## Danio rerio Serpin peptidase inhibitor, clade B (ovalbumin), member 14 (serpinb1l4)

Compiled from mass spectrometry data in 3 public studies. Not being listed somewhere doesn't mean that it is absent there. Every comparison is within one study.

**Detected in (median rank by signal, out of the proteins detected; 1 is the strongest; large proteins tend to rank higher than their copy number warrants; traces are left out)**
- larval trunk: rank 1400 of 5700 (1 study)
- sperm: rank 3300 of 4700 (1 study)

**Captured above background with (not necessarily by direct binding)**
- half-decellularized vs native whole ventricles [ventricles of adult zebrafish hearts]: quantified only in half decellularized (n=3)